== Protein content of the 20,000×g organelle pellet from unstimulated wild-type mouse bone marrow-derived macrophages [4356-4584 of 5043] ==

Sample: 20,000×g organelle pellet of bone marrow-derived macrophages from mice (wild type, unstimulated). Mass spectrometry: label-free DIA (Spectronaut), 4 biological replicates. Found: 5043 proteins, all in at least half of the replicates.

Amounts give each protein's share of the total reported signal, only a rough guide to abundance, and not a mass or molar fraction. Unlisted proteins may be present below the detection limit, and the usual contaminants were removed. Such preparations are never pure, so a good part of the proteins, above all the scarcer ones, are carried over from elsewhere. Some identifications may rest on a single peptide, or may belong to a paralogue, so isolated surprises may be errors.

Rank	Symbol	Protein id	Description	Share (ppm)	Detected in	Usual location
4356	Tmem258	P61166	Dolichyl-diphosphooligosaccharide--protein glycosyltransferase subunit TMEM258	8.2	4/4	membrane and endoplasmic reticulum
4357	Dpagt1	P42867	UDP-N-acetylglucosamine--dolichyl-phosphate N-acetylglucosaminephosphotransferase	8.2	4/4	endoplasmic reticulum
4358	Ergic3	Q9CQE7	Endoplasmic reticulum-Golgi intermediate compartment protein 3	8.2	4/4	endoplasmic reticulum and Golgi
4359	Ogfr	Q99PG2	Opioid growth factor receptor	8.2	4/4	cytoplasm and nucleus
4360	Strip1	Q8C079	Striatin-interacting protein 1	8.2	4/4	cytoplasm
4361	Smarcc2	Q6PDG5	SWI/SNF complex subunit SMARCC2	8.1	4/4	nucleus
4362	Als2	Q920R0	Alsin	8.1	4/4	
4363	Tnrc6a	Q3UHK8	Trinucleotide repeat-containing gene 6A protein	8.1	4/4	cytoplasm and p-body
4364	Gramd1b	Q80TI0	Protein Aster-B	8.1	4/4	endoplasmic reticulum and cell membrane
4365	Kctd9	Q80UN1	BTB/POZ domain-containing protein KCTD9	8.1	4/4	
4366	Cd86	P42082	T-lymphocyte activation antigen CD86	8	4/4	cell membrane
4367	Ndufs6	P52503	NADH dehydrogenase [ubiquinone] iron-sulfur protein 6, mitochondrial	8	4/4	mitochondrion
4368	Mndal	D0QMC3	Myeloid cell nuclear differentiation antigen-like protein	8	4/4	nucleus
4369	Prxl2c	Q9D1A0	Peroxiredoxin-like 2C	8	4/4	
4370	Wdr20	Q9D5R2	WD repeat-containing protein 20	8	4/4	cytoplasm and nucleus
4371	Rilpl1	Q9JJC6	RILP-like protein 1	8	4/4	cytoplasm and cytosol
4372	Mtx2	O88441	Metaxin-2	8	4/4	mitochondrion
4373	Bcl2	P10417	Apoptosis regulator Bcl-2	7.9	4/4	mitochondrion and nucleus
4374	Phax	Q9JJT9	Phosphorylated adapter RNA export protein	7.9	4/4	nucleus and nucleoplasm
4375	Cd28	P31041	T-cell-specific surface glycoprotein CD28	7.9	4/4	cell membrane
4376	Des	P31001	Desmin	7.9	4/4	cytoplasm and myofibril
4377	Znf598	Q80YR4	E3 ubiquitin-protein ligase ZNF598	7.9	4/4	cytoplasm and cytosol
4378	Ckap2	Q3V1H1	Cytoskeleton-associated protein 2	7.9	4/4	cytoplasm and cytoskeleton
4379	Mrpl11	Q9CQF0	Large ribosomal subunit protein uL11m	7.9	4/4	mitochondrion
4380	Mrpl22	Q8BU88	Large ribosomal subunit protein uL22m	7.9	4/4	mitochondrion
4381	Ppp1r12b	Q8BG95	Protein phosphatase 1 regulatory subunit 12B	7.9	4/4	cytoplasm and cytoskeleton
4382	Dhodh	O35435	Dihydroorotate dehydrogenase (quinone), mitochondrial	7.9	4/4	mitochondrion
4383	Acot8	P58137	Acyl-coenzyme A thioesterase 8	7.8	4/4	peroxisome
4384	Clpb	Q60649	Mitochondrial disaggregase	7.8	4/4	mitochondrion
4385	Tmem70	Q921N7	Transmembrane protein 70, mitochondrial	7.8	4/4	mitochondrion
4386	Utp14a	Q640M1	U3 small nucleolar RNA-associated protein 14 homolog A	7.8	4/4	nucleus and nucleolus
4387	Eny2	Q9JIX0	Transcription and mRNA export factor ENY2	7.8	4/4	nucleus and nucleoplasm
4388	Ap5z1	Q3U829	AP-5 complex subunit zeta-1	7.8	4/4	cytoplasm and nucleus
4389	Cnot10	Q8BH15	CCR4-NOT transcription complex subunit 10	7.8	4/4	cytoplasm and nucleus
4390	Rpia	P47968	Ribose-5-phosphate isomerase	7.8	4/4	
4391	Synj2bp	Q9D6K5	Synaptojanin-2-binding protein	7.8	4/4	mitochondrion and cytoplasm
4392	Epsti1	Q8VDI1	Epithelial-stromal interaction protein 1	7.8	4/4	
4393	Vav2	Q60992	Guanine nucleotide exchange factor VAV2	7.7	4/4	
4394	Pcyt2	Q922E4	Ethanolamine-phosphate cytidylyltransferase	7.7	4/4	
4395	Slc7a11	Q9WTR6	Cystine/glutamate transporter	7.7	4/4	cell membrane and cell projection
4396	Cebpb	P28033	CCAAT/enhancer-binding protein beta	7.7	4/4	nucleus and cytoplasm
4397	Mrpl41	Q9CQN7	Large ribosomal subunit protein mL41	7.7	4/4	mitochondrion
4398	Csnk1g2	Q8BVP5	Casein kinase I isoform gamma-2	7.7	4/4	cytoplasm and cell cortex
4399	Sephs1	Q8BH69	Selenide, water dikinase 1	7.7	4/4	cell membrane and nucleus
4400	Oas2	E9Q9A9	2'-5'-oligoadenylate synthase 2	7.7	4/4	cytoplasm and perinuclear region
4401	Hlf	Q8BW74	Hepatic leukemia factor	7.7	4/4	nucleus
4402	Crot	Q9DC50	Peroxisomal carnitine O-octanoyltransferase	7.7	4/4	peroxisome
4403	Agtrap	Q9WVK0	Type-1 angiotensin II receptor-associated protein	7.7	4/4	endoplasmic reticulum and Golgi
4404	Crybg3	Q80W49	Beta/gamma crystallin domain-containing protein 3	7.7	4/4	
4405	Dpf2	Q61103	Zinc finger protein ubi-d4	7.7	4/4	nucleus and cytoplasm
4406	Arid1a	A2BH40	AT-rich interactive domain-containing protein 1A	7.7	4/4	nucleus
4407	Cln5	Q3UMW8	Bis(monoacylglycero)phosphate synthase CLN5	7.7	4/4	lysosome and membrane
4408	Inpp4a	Q9EPW0	Inositol polyphosphate-4-phosphatase type I A	7.6	4/4	early endosome membrane and recycling endosome membrane
4409	Micu1	Q8VCX5	Calcium uptake protein 1, mitochondrial	7.6	4/4	mitochondrion
4410	Asb6	Q91ZU1	Ankyrin repeat and SOCS box protein 6	7.6	4/4	cytoplasm
4411	Bmpr2	O35607	Bone morphogenetic protein receptor type-2	7.6	4/4	cell membrane
4412	Mrps33	Q9D2R8	Small ribosomal subunit protein mS33	7.6	4/4	mitochondrion
4413	Mrpl43	Q99N89	Large ribosomal subunit protein mL43	7.6	4/4	mitochondrion
4414	Gcdh	Q60759	Glutaryl-CoA dehydrogenase, mitochondrial	7.6	4/4	mitochondrion
4415	Psd3	Q2PFD7	PH and SEC7 domain-containing protein 3	7.6	4/4	cell membrane and cell projection
4416	Chchd6	Q91VN4	MICOS complex subunit Mic25	7.6	4/4	mitochondrion
4417	Pttg1ip	Q8R143	Pituitary tumor-transforming gene 1 protein-interacting protein	7.6	4/4	cell membrane and cytoplasm
4418	Golga5	Q9QYE6	Golgin subfamily A member 5	7.5	4/4	Golgi
4419	Jmjd6	Q9ERI5	Bifunctional arginine demethylase and lysyl-hydroxylase JMJD6	7.5	4/4	nucleus and nucleoplasm
4420	Clec4d	Q9Z2H6	C-type lectin domain family 4 member D	7.5	4/4	cell membrane
4421	Ccdc69	Q3TCJ8	Coiled-coil domain-containing protein 69	7.5	4/4	cytoplasm and cytoskeleton
4422	Htatsf1	Q8BGC0	17S U2 SnRNP complex component HTATSF1	7.5	4/4	nucleus and chromosome
4423	Atp6v0a2	P15920	V-type proton ATPase 116 kDa subunit a 2	7.5	4/4	cell membrane and endosome membrane
4424	Mob3c	Q8BJG4	MOB kinase activator 3C	7.5	4/4	
4425	Cdk9	Q99J95	Cyclin-dependent kinase 9	7.5	4/4	nucleus and cytoplasm
4426	Slc26a11	Q80ZD3	Sodium-independent sulfate anion transporter	7.4	4/4	cell membrane and lysosome
4427	Gtf2a2	Q80ZM7	Transcription initiation factor IIA subunit 2	7.4	4/4	nucleus
4428	Zbtb8os	Q505B7	Protein archease	7.4	4/4	
4429	Wdr45b	Q9CR39	WD repeat domain phosphoinositide-interacting protein 3	7.4	4/4	preautophagosomal structure and lysosome
4430	Arhgap6	O54834	Rho GTPase-activating protein 6	7.4	4/4	cytoplasm
4431	Nudt7	Q99P30	Peroxisomal coenzyme A diphosphatase NUDT7	7.4	4/4	peroxisome
4432	Ttc7b	E9Q6P5	Tetratricopeptide repeat protein 7B	7.4	4/4	cytoplasm and cytosol
4433	Card19	Q9D1I2	Caspase recruitment domain-containing protein 19	7.4	4/4	endoplasmic reticulum and mitochondrion
4434	Slirp	Q9D8T7	SRA stem-loop-interacting RNA-binding protein, mitochondrial	7.4	4/4	mitochondrion and nucleus
4435	Tmem160	Q9D938	Transmembrane protein 160	7.4	4/4	mitochondrion
4436	Tmbim6	Q9D2C7	Bax inhibitor 1	7.4	4/4	endoplasmic reticulum
4437	Vps13a	Q5H8C4	Intermembrane lipid transfer protein VPS13A	7.4	4/4	mitochondrion and endoplasmic reticulum
4438	Pex13	Q9D0K1	Peroxisomal membrane protein PEX13	7.4	4/4	peroxisome
4439	Cog1	Q9Z160	Conserved oligomeric Golgi complex subunit 1	7.4	4/4	Golgi
4440	Ethe1	Q9DCM0	Persulfide dioxygenase ETHE1, mitochondrial	7.3	4/4	cytoplasm and nucleus
4441	Prrc2a	Q7TSC1	Protein PRRC2A	7.3	4/4	cytoplasm and nucleus
4442	Sidt2	Q8CIF6	SID1 transmembrane family member 2	7.3	4/4	lysosome and cell membrane
4443	Fam234b	Q8BYI8	Protein FAM234B	7.3	4/4	membrane and Golgi
4444	Faim	Q9WUD8	Fas apoptotic inhibitory molecule 1	7.3	4/4	cytoplasm
4445	Mrps31	Q61733	Small ribosomal subunit protein mS31	7.3	4/4	mitochondrion
4446	Sympk	Q80X82	Symplekin	7.3	4/4	cytoplasm and cytoskeleton
4447	Nvl	Q9DBY8	Nuclear valosin-containing protein-like	7.3	4/4	nucleus and nucleolus
4448	Sirt1	Q923E4	NAD-dependent protein deacetylase sirtuin-1	7.3	4/4	nucleus and pml body
4449	Bcl2l13	P59017	Bcl-2-like protein 13	7.3	4/4	mitochondrion
4450	Mtatp6	P00848	ATP synthase F(0) complex subunit a	7.3	4/4	mitochondrion
4451	Mrps15	Q9DC71	Small ribosomal subunit protein uS15m	7.3	4/4	mitochondrion
4452	Gins1	Q9CZ15	DNA replication complex GINS protein PSF1	7.3	4/4	nucleus and chromosome
4453	Mrps18b	Q99N84	Small ribosomal subunit protein mS40	7.3	4/4	mitochondrion
4454	Gpsm2	Q8VDU0	G-protein-signaling modulator 2	7.3	4/4	cytoplasm and cell cortex
4455	Hmgn1	P18608	Non-histone chromosomal protein HMG-14	7.2	4/4	nucleus and cytoplasm
4456	Ncbp3	Q8BZR9	Nuclear cap-binding protein subunit 3	7.2	4/4	nucleus and cytoplasm
4457	Qrich1	Q3UA37	Transcriptional regulator QRICH1	7.2	4/4	nucleus and cytoplasm
4458	Q3U7U4	Q3U7U4	Transmembrane protein C1orf162 homolog	7.2	4/4	membrane
4459	Adgre5	Q9Z0M6	Adhesion G protein-coupled receptor E5	7.2	4/4	cell membrane and secreted
4460	Pde2a	Q922S4	cGMP-dependent 3',5'-cyclic phosphodiesterase	7.2	4/4	cytoplasm and mitochondrion
4461	Gbp2	Q9Z0E6	Guanylate-binding protein 2	7.2	4/4	cytoplasmic vesicle membrane and Golgi
4462	Mrpl55	Q9CZ83	Large ribosomal subunit protein mL55	7.2	4/4	mitochondrion
4463	Steep1	Q8VDP2	STING ER exit protein	7.2	4/4	cytoplasm and endoplasmic reticulum
4464	Hps3	Q91VB4	BLOC-2 complex member HPS3	7.2	4/4	cytoplasm and cytosol
4465	Tcof1	O08784	Treacle protein	7.2	4/4	nucleus and nucleolus
4466	Ints11	Q9CWS4	Integrator complex subunit 11	7.1	4/4	nucleus and cytoplasm
4467	Alg2	Q9DBE8	Alpha-1,3/1,6-mannosyltransferase ALG2	7.1	4/4	endoplasmic reticulum
4468	Ythdc2	B2RR83	3'-5' RNA helicase YTHDC2	7.1	4/4	cytoplasm and perinuclear region
4469	Jagn1	Q5XKN4	Protein jagunal homolog 1	7.1	4/4	endoplasmic reticulum
4470	Tbce	Q8CIV8	Tubulin-specific chaperone E	7.1	4/4	cytoplasm and cytoskeleton
4471	Lemd3	Q9WU40	Inner nuclear membrane protein Man1	7.1	4/4	nucleus
4472	Mpst	Q99J99	3-mercaptopyruvate sulfurtransferase	7.1	4/4	cytoplasm and mitochondrion
4473	Ccdc167	Q9D162	Coiled-coil domain-containing protein 167	7	4/4	membrane
4474	Mrpl1	Q99N96	Large ribosomal subunit protein uL1m	7	4/4	mitochondrion
4475	Acsf2	Q8VCW8	Medium-chain acyl-CoA ligase ACSF2, mitochondrial	7	4/4	mitochondrion
4476	Hsd17b7	O88736	3-keto-steroid reductase/17-beta-hydroxysteroid dehydrogenase 7	7	4/4	endoplasmic reticulum
4477	Itpr3	P70227	Inositol 1,4,5-trisphosphate-gated calcium channel ITPR3	7	4/4	endoplasmic reticulum and cytoplasmic vesicle
4478	Pdk3	Q922H2	[Pyruvate dehydrogenase (acetyl-transferring)] kinase isozyme 3, mitochondrial	7	4/4	mitochondrion
4479	Tmem176b	Q9R1Q6	Transmembrane protein 176B	6.9	4/4	nucleus
4480	Rbmx	Q9WV02	RNA-binding motif protein, X chromosome	6.9	4/4	nucleus
4481	Tifa	Q793I8	TRAF-interacting protein with FHA domain-containing protein A	6.9	4/4	cytoplasm
4482	Map2k7	Q8CE90	Dual specificity mitogen-activated protein kinase kinase 7	6.9	4/4	nucleus and cytoplasm
4483	Usp38	Q8BW70	Ubiquitin carboxyl-terminal hydrolase 38	6.9	4/4	cytoplasm and nucleus
4484	Dcun1d3	Q8K0V2	DCN1-like protein 3	6.8	4/4	cell membrane and cytoplasm
4485	Riok2	Q9CQS5	Serine/threonine-protein kinase RIO2	6.8	4/4	cytoplasm
4486	Tjap1	Q9DCD5	Tight junction-associated protein 1	6.8	4/4	Golgi and cell junction
4487	Fabp3	P11404	Fatty acid-binding protein, heart	6.8	4/4	cytoplasm
4488	Hdac4	Q6NZM9	Histone deacetylase 4	6.8	4/4	nucleus and cytoplasm
4489	Isoc2a	P85094	Isochorismatase domain-containing protein 2A	6.8	4/4	cytoplasm and nucleus
4490	Tbl1xr1/Tbl1x	Q8BHJ5	F-box-like/WD repeat-containing protein TBL1XR1	6.8	4/4	nucleus
4491	Slc26a6	Q8CIW6	Solute carrier family 26 member 6	6.8	4/4	cell membrane and apical cell membrane
4492	Slc16a7	O70451	Monocarboxylate transporter 2	6.8	4/4	cell membrane and cytoplasm
4493	Mtnd1	P03888	NADH-ubiquinone oxidoreductase chain 1	6.7	4/4	mitochondrion
4494	Vwa8	Q8CC88	von Willebrand factor A domain-containing protein 8	6.7	4/4	mitochondrion
4495	Letmd1	Q924L1	LETM1 domain-containing protein 1	6.7	4/4	mitochondrion and nucleus
4496	Ddah2	Q99LD8	Putative hydrolase DDAH2	6.7	4/4	cytoplasm and mitochondrion
4497	Dmxl1	Q6PNC0	DmX-like protein 1	6.7	4/4	
4498	Map4k3	Q99JP0	Mitogen-activated protein kinase kinase kinase kinase 3	6.7	4/4	
4499	Kti12	Q9D1R2	Protein KTI12 homolog	6.7	4/4	
4500	Smyd5	Q3TYX3	Protein-lysine N-trimethyltransferase SMYD5	6.7	4/4	cytoplasm
4501	Ap4b1	Q9WV76	AP-4 complex subunit beta-1	6.7	4/4	Golgi
4502	Scyl3	Q9DBQ7	Protein-associating with the carboxyl-terminal domain of ezrin	6.6	4/4	cytoplasm and Golgi
4503	Chek1	O35280	Serine/threonine-protein kinase Chk1	6.6	4/4	nucleus and chromosome
4504	Rsad2	Q8CBB9	S-adenosylmethionine-dependent nucleotide dehydratase RSAD2	6.6	4/4	endoplasmic reticulum and Golgi
4505	Thoc3	Q8VE80	THO complex subunit 3	6.6	4/4	nucleus
4506	Xpo4	Q9ESJ0	Exportin-4	6.6	4/4	cytoplasm and nucleus
4507	Rab43	Q8CG50	Ras-related protein Rab-43	6.6	4/4	cytoplasmic vesicle and phagosome
4508	Aatf	Q9JKX4	Protein AATF	6.6	4/4	nucleus and nucleolus
4509	Cpsf2	O35218	Cleavage and polyadenylation specificity factor subunit 2	6.6	4/4	nucleus
4510	Rmnd5a	Q80YQ8	E3 ubiquitin-protein ligase RMND5A	6.6	4/4	nucleus and nucleoplasm
4511	Tec	P24604	Tyrosine-protein kinase Tec	6.6	4/4	cytoplasm and cell membrane
4512	Safb2	Q80YR5	Scaffold attachment factor B2	6.6	4/4	cytoplasm and nucleus
4513	Dnmt3a	O88508	DNA (cytosine-5)-methyltransferase 3A	6.5	4/4	nucleus and chromosome
4514	Mgat1	P27808	Alpha-1,3-mannosyl-glycoprotein 2-beta-N-acetylglucosaminyltransferase	6.5	4/4	Golgi and cytoplasm
4515	Mcfd2	Q8K5B2	Multiple coagulation factor deficiency protein 2 homolog	6.5	4/4	endoplasmic reticulum and Golgi
4516	Apbb2	Q9DBR4	Amyloid beta precursor protein binding family B member 2	6.5	4/4	endoplasmic reticulum and Golgi
4517	Pofut2	Q8VHI3	GDP-fucose protein O-fucosyltransferase 2	6.5	4/4	endoplasmic reticulum and Golgi
4518	Ankle2	Q6P1H6	Ankyrin repeat and LEM domain-containing protein 2	6.5	4/4	endoplasmic reticulum
4519	Mrpl37	Q921S7	Large ribosomal subunit protein mL37	6.5	4/4	mitochondrion
4520	Zc3hc1	Q80YV2	Zinc finger C3HC-type protein 1	6.5	4/4	nucleus
4521	Mrpl48	Q8JZS9	Large ribosomal subunit protein mL48	6.5	4/4	mitochondrion
4522	Gsta3	P30115	Glutathione S-transferase A3	6.5	4/4	cytoplasm
4523	Rnf34	Q99KR6	E3 ubiquitin-protein ligase RNF34	6.5	4/4	cell membrane and endomembrane system
4524	Ptges2	Q8BWM0	Prostaglandin E synthase 2	6.5	4/4	Golgi and nucleus
4525	Calcoco1	Q8CGU1	Calcium-binding and coiled-coil domain-containing protein 1	6.5	4/4	cytoplasm and nucleus
4526	Dguok	Q9QX60	Deoxyguanosine kinase, mitochondrial	6.4	4/4	mitochondrion and cytoplasm
4527	Gemin8	Q8BHE1	Gem-associated protein 8	6.4	4/4	nucleus and gem
4528	Fmn1	Q05860	Formin-1	6.4	4/4	nucleus and cytoplasm
4529	Atpaf2	Q91YY4	ATP synthase mitochondrial F1 complex assembly factor 2	6.4	4/4	mitochondrion
4530	Zc3h11a	Q6NZF1	Zinc finger CCCH domain-containing protein 11A	6.4	4/4	nucleus
4531	Sos2/Sos1	Q02384	Son of sevenless homolog 2	6.4	4/4	
4532	Stag2	O35638	Cohesin subunit SA-2	6.4	4/4	nucleus and chromosome
4533	Kdelr1	Q99JH8	ER lumen protein-retaining receptor 1	6.4	4/4	Golgi and cytoplasmic vesicle
4534	Ncapg2	Q6DFV1	Condensin-2 complex subunit G2	6.4	4/4	nucleus
4535	Ubr1	O70481	E3 ubiquitin-protein ligase UBR1	6.3	4/4	cytoplasm and cytosol
4536	Tpmt	O55060	Thiopurine S-methyltransferase	6.3	4/4	cytoplasm
4537	Pask	Q8CEE6	PAS domain-containing serine/threonine-protein kinase	6.3	4/4	cytoplasm and nucleus
4538	Prnp	P04925	Major prion protein	6.3	4/4	cell membrane and Golgi
4539	Ncoa7	Q6DFV7	Nuclear receptor coactivator 7	6.3	4/4	nucleus
4540	Tagln3	Q9R1Q8	Transgelin-3	6.3	4/4	
4541	Trmt6	Q8CE96	tRNA (adenine(58)-N(1))-methyltransferase non-catalytic subunit TRM6	6.3	4/4	nucleus
4542	RO60	O08848	RNA-binding protein Ro60	6.3	4/4	cytoplasm
4543	Btbd9	Q8C726	BTB/POZ domain-containing protein 9	6.2	4/4	
4544	Pcm1	Q9R0L6	Pericentriolar material 1 protein	6.2	4/4	cytoplasm and cytoskeleton
4545	Cep131	Q62036	Centrosomal protein of 131 kDa	6.2	4/4	cytoplasm and cytoskeleton
4546	Fdxr	Q61578	NADPH:adrenodoxin oxidoreductase, mitochondrial	6.2	4/4	mitochondrion
4547	Trmt1l	A2RSY6	tRNA (guanine(27)-N(2))-dimethyltransferase	6.2	4/4	nucleus and nucleolus
4548	Alg3	Q8K2A8	Dol-P-Man:Man(5)GlcNAc(2)-PP-Dol alpha-1,3-mannosyltransferase	6.2	4/4	endoplasmic reticulum
4549	Clptm1l	Q8BXA5	Lipid scramblase CLPTM1L	6.2	4/4	endoplasmic reticulum
4550	Slc25a51	Q5HZI9	Mitochondrial nicotinamide adenine dinucleotide transporter SLC25A51	6.2	4/4	mitochondrion
4551	Pacs2	Q3V3Q7	Phosphofurin acidic cluster sorting protein 2	6.2	4/4	endoplasmic reticulum and mitochondrion
4552	Sdc1	P18828	Syndecan-1	6.2	4/4	membrane and secreted
4553	Brap	Q99MP8	BRCA1-associated protein	6.2	4/4	cytoplasm
4554	D17h6s53e	Q9Z1R4	Uncharacterized protein C6orf47 homolog	6.2	4/4	
4555	Dcp1a	Q91YD3	mRNA-decapping enzyme 1A	6.1	4/4	cytoplasm and p-body
4556	Mfap1a/Mfap1b	C0HKD8	Microfibrillar-associated protein 1A	6.1	4/4	nucleus
4557	Golga2	Q921M4	Golgin subfamily A member 2	6.1	4/4	Golgi and endoplasmic reticulum
4558	Rabggtb	P53612	Geranylgeranyl transferase type-2 subunit beta	6.1	4/4	
4559	Gnpat	P98192	Dihydroxyacetone phosphate acyltransferase	6.1	4/4	peroxisome
4560	Cyp51a1	Q8K0C4	Lanosterol 14-alpha demethylase	6.1	4/4	endoplasmic reticulum and microsome membrane
4561	Pyhin1	Q8BV49	Pyrin and HIN domain-containing protein 1	6.1	4/4	nucleus
4562	Wtap	Q9ER69	Pre-mRNA-splicing regulator WTAP	6	4/4	nucleus and nucleoplasm
4563	Mrpl47	Q8K2Y7	Large ribosomal subunit protein uL29m	6	4/4	mitochondrion
4564	Prkar2b	P31324	cAMP-dependent protein kinase type II-beta regulatory subunit	6	4/4	cytoplasm and cell membrane
4565	Nipbl	Q6KCD5	Nipped-B-like protein	6	4/4	nucleus and chromosome
4566	Cd274	Q9EP73	Programmed cell death 1 ligand 1	6	4/4	cell membrane and early endosome membrane
4567	Map3k6	Q9WTR2	Mitogen-activated protein kinase kinase kinase 6	6	4/4	
4568	Mvb12b	Q6KAU4	Multivesicular body subunit 12B	6	4/4	endosome and late endosome membrane
4569	Rps6kb1	Q8BSK8	Ribosomal protein S6 kinase beta-1	6	3/4	cytoplasm and synapse
4570	Samd4b	Q80XS6	Protein Smaug homolog 2	6	4/4	cytoplasm and nucleus
4571	Mybph	P70402	Myosin-binding protein H	6	4/4	
4572	Wapl	Q65Z40	Wings apart-like protein homolog	6	4/4	nucleus and chromosome
4573	Fam241a	Q9CZL2	Uncharacterized protein FAM241A	5.9	4/4	membrane
4574	Cmklr1	P97468	Chemerin-like receptor 1	5.9	4/4	cell membrane
4575	Bach1	P97302	Transcription regulator protein BACH1	5.9	4/4	nucleus
4576	Cwc27	Q3TKY6	Spliceosome-associated protein CWC27 homolog	5.9	4/4	nucleus
4577	Ddx42	Q810A7	ATP-dependent RNA helicase DDX42	5.9	4/4	cytoplasm and nucleus
4578	Fam168a	Q8BGZ2	Protein FAM168A	5.9	4/4	
4579	Timm17a	Q9Z0V8	Mitochondrial import inner membrane translocase subunit Tim17-A	5.9	4/4	mitochondrion
4580	Atxn2	O70305	Ataxin-2	5.9	4/4	cytoplasm
4581	Reps2	Q80XA6	RalBP1-associated Eps domain-containing protein 2	5.9	4/4	cytoplasm
4582	Rars2	Q3U186	Probable arginine--tRNA ligase, mitochondrial	5.9	4/4	mitochondrion
4583	Afg3l1	Q920A7	Mitochondrial inner membrane m-AAA protease component AFG3L1	5.8	4/4	mitochondrion
4584	Klhdc10	Q6PAR0	Kelch domain-containing protein 10	5.8	4/4	nucleus and cytoplasm